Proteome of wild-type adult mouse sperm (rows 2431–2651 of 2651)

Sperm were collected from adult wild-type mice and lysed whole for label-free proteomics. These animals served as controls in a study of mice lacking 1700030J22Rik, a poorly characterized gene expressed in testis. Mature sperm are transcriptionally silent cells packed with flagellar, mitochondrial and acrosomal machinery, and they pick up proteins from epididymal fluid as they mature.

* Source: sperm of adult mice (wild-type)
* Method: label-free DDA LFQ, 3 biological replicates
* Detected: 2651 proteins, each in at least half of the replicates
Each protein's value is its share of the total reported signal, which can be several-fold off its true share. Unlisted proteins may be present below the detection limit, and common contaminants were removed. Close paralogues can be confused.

rank,gene_name,abundance (ppm),found_in
2431,Wfs1,11,3/3
2432,Cds2,11,3/3
2433,Lyz2/Lyz1,11,2/3
2434,Stx8,11,3/3
2435,Acin1,11,2/3
2436,Asb9,11,2/3
2437,Tap1,11,3/3
2438,Syncrip,11,3/3
2439,Pigt,11,2/3
2440,Pnkd,10,3/3
2441,Mrpl27,10,2/3
2442,Vwa5a,10,3/3
2443,Sec63,10,3/3
2444,Eif5,10,3/3
2445,Stx18,10,3/3
2446,Nmnat3,10,3/3
2447,Mrpl37,10,3/3
2448,Syne2,10,3/3
2449,Slc25a51,10,3/3
2450,Adhfe1,10,3/3
2451,Smu1,10,3/3
2452,Bag2,10,2/3
2453,Gmps,10,3/3
2454,Sf3a1,10,3/3
2455,U2af2,10,3/3
2456,Sec16a,10,2/3
2457,Myg1,10,2/3
2458,Strn,10,2/3
2459,Rhog,10,3/3
2460,Dnah3,10,3/3
2461,Lmf1,10,3/3
2462,Tmbim6,10,3/3
2463,Aig1,10,2/3
2464,Pdk1,10,3/3
2465,Tktl2,10,2/3
2466,Fads6,10,2/3
2467,Cdk5rap3,10,3/3
2468,Fkbp3,10,3/3
2469,Sf3b3,9.9,3/3
2470,Sult1c2,9.8,2/3
2471,Atic,9.8,3/3
2472,Glrx,9.8,2/3
2473,Hnrnpll,9.7,2/3
2474,Ndufaf7,9.7,3/3
2475,Rsu1,9.7,3/3
2476,Amacr,9.7,3/3
2477,Sec23b,9.6,3/3
2478,Bag3,9.6,2/3
2479,Strn3,9.6,2/3
2480,Add1,9.6,2/3
2481,Rnf123,9.5,3/3
2482,Sec24c,9.5,3/3
2483,Cpox,9.5,3/3
2484,Mrps27,9.5,3/3
2485,Mrpl41,9.5,2/3
2486,Sult1e1,9.4,2/3
2487,Smpd4,9.4,3/3
2488,Uqcc2,9.4,3/3
2489,Tuba8,9.4,2/3
2490,Yars2,9.4,3/3
2491,Frk,9.4,2/3
2492,4933402J07Rik,9.3,3/3
2493,Gfm2,9.3,3/3
2494,Prxl2b,9.2,2/3
2495,Abca3,9.2,3/3
2496,Abca16,9.2,3/3
2497,Clic4,9.1,2/3
2498,Srm,9.1,3/3
2499,Bsdc1,9,3/3
2500,Nup210,9,2/3
2501,Emc10,9,2/3
2502,Isg20,9,3/3
2503,Glrx2,8.9,2/3
2504,Gart,8.9,3/3
2505,Ears2,8.9,2/3
2506,Eif2s2,8.8,3/3
2507,Fam241b,8.8,2/3
2508,Abat,8.7,3/3
2509,Card19,8.7,3/3
2510,Ddx21,8.7,3/3
2511,Agt,8.7,3/3
2512,Fbxo21,8.7,2/3
2513,Tor1b,8.6,3/3
2514,Mrpl14,8.6,3/3
2515,Gstm6,8.5,3/3
2516,Tomm70,8.5,2/3
2517,Gamt,8.4,2/3
2518,Nrbp1,8.4,3/3
2519,Atl2,8.3,3/3
2520,Mboat7,8.3,3/3
2521,Fbxo36,8.3,2/3
2522,Tmem209,8.2,2/3
2523,Ptbp3,8.2,3/3
2524,Cct6b,8.2,2/3
2525,Bpnt2,8.2,3/3
2526,Pspc1,8.1,3/3
2527,Rcc1,8.1,2/3
2528,Mrpl21,8.1,2/3
2529,Plxnb2,8.1,3/3
2530,Abhd17b,8,2/3
2531,Eef1e1,8,3/3
2532,Gatad2a/Gatad2b,8,2/3
2533,Ggta1,7.9,2/3
2534,Hmga1,7.9,3/3
2535,Prpf6,7.9,2/3
2536,Uap1l1,7.9,3/3
2537,Rpgr,7.8,2/3
2538,Zw10,7.8,3/3
2539,Osbpl8,7.8,3/3
2540,Pde1a,7.8,2/3
2541,Dut,7.8,2/3
2542,Cap2,7.7,2/3
2543,Ado,7.7,2/3
2544,Ctss,7.6,2/3
2545,Top2b,7.6,3/3
2546,Rab6b,7.6,3/3
2547,Vta1,7.6,3/3
2548,Myo1d,7.6,3/3
2549,Golga2,7.6,3/3
2550,Ptgis,7.6,2/3
2551,Anxa11,7.5,3/3
2552,Atp2b2,7.5,2/3
2553,Tmod3,7.4,2/3
2554,Prkcd/Ddx55,7.4,2/3
2555,Lsm8,7.3,3/3
2556,Serpinb9,7.3,2/3
2557,Cbx3,7.2,2/3
2558,Dctn1,7.2,2/3
2559,Alg1,7.2,2/3
2560,Eif1/Eif1b,7.1,2/3
2561,Arfip1,7.1,2/3
2562,Cbr3,7.1,3/3
2563,Carm1,7.1,2/3
2564,Ppp1r12a,7,2/3
2565,Cpsf1,7,2/3
2566,Dap3,6.9,2/3
2567,Hectd4,6.9,2/3
2568,Ranbp2,6.9,2/3
2569,Ilf3,6.9,2/3
2570,Flot1,6.8,3/3
2571,Mrps35,6.8,2/3
2572,Pnpla6,6.7,3/3
2573,Adam10,6.6,2/3
2574,Sorbs2,6.5,2/3
2575,Wars2,6.5,2/3
2576,Crybg1,6.5,2/3
2577,Tapt1,6.5,2/3
2578,Cald1,6.4,3/3
2579,Fpgs,6.3,2/3
2580,Yars1,6.3,2/3
2581,Tnpo1/Tnpo2,6.1,2/3
2582,Atp6v1b1,6.1,2/3
2583,Lrcol1,6,3/3
2584,Dnajb2,6,2/3
2585,Col6a3,6,3/3
2586,Sf3b2,6,2/3
2587,Tmed1,5.9,2/3
2588,Atp6ap2,5.9,2/3
2589,Tbrg4,5.9,2/3
2590,Cptp,5.9,2/3
2591,Stat5b/Stat5a,5.8,3/3
2592,Hsph1,5.8,2/3
2593,Cavin2,5.8,2/3
2594,Inpp5k,5.7,2/3
2595,Rab9a,5.7,2/3
2596,Ppl,5.5,3/3
2597,Pigg,5.5,2/3
2598,Rbm14,5.5,2/3
2599,Ugt1a6,5.5,2/3
2600,Lrrc47,5.5,2/3
2601,Drg2,5.4,2/3
2602,Man1a2,5.4,3/3
2603,Colgalt1,5.4,2/3
2604,Itga3,5.4,2/3
2605,Retsat,5.4,3/3
2606,Nup160,5.4,2/3
2607,Lsm5,5.3,2/3
2608,Ccar2,5.3,3/3
2609,Dctn2,5.3,3/3
2610,Ubtf,5.2,2/3
2611,Jup,5.2,3/3
2612,Flot2,5.1,2/3
2613,Tgm2,4.8,2/3
2614,Map4,4.8,2/3
2615,Pex1,4.8,2/3
2616,Lonp2,4.8,2/3
2617,Uba2,4.6,2/3
2618,Col14a1,4.6,3/3
2619,Skic8,4.5,2/3
2620,Gramd4,4.4,2/3
2621,Ctnnd1,4.3,3/3
2622,Nudt16,4.3,2/3
2623,Ube2g2,4.3,2/3
2624,Ciapin1,4.3,2/3
2625,Mrps28,4.3,2/3
2626,Thoc2,4.3,3/3
2627,Ahsa1,4.2,2/3
2628,Safb/Safb2,4.2,2/3
2629,Rbm39,4.2,2/3
2630,Eif4g1,4.1,3/3
2631,Sult1a1,4.1,2/3
2632,Niban2,4,2/3
2633,Sec24d,3.9,2/3
2634,Apip,3.9,2/3
2635,Birc6,3.8,2/3
2636,Far1,3.7,2/3
2637,Psmg1,3.7,2/3
2638,Rmdn3,3.6,3/3
2639,Plec,3.6,2/3
2640,Scap,3.3,2/3
2641,Ubap2l,3.2,2/3
2642,Tomm34,3.2,3/3
2643,Fam114a1,3.1,2/3
2644,Serpinb6b,3.1,2/3
2645,Myo1c,2.9,3/3
2646,Col12a1,2.7,3/3
2647,Epb41,2.5,2/3
2648,Slc26a2,2.2,2/3
2649,Itgb2,2.1,2/3
2650,Atg7,2,2/3
2651,Maob,2,2/3